SARS1 Seryl-tRNA synthetase in Canis lupus

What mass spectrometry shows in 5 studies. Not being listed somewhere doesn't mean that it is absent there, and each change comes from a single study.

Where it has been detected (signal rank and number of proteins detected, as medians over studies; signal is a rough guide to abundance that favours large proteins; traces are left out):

- MDCK cells (Canis lupus familiaris with Influenza A virus)	#370 of 1300 (1 study)
- endothelial colony-forming cells	#910 of 7200 (1 study)
- SI-6 cells (Canis lupus familiaris with Influenza A virus)	#400 of 1300 (1 study)
- mammary tumor	#990 of 2000 (1 study)

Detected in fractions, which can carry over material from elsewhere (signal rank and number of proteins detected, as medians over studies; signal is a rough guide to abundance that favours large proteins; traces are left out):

- distal colon, mucus	#610 of 3600 (1 study)
- proximal colon, mucus	#680 of 3200 (1 study)
- dog uterine stromal cells, extracellular vesicles	#590 of 2200 (1 study)
- duodenum, mucus	#770 of 3300 (1 study)
- ileum, mucus	#840 of 3100 (1 study)
- jejunum, mucus	#900 of 3500 (1 study)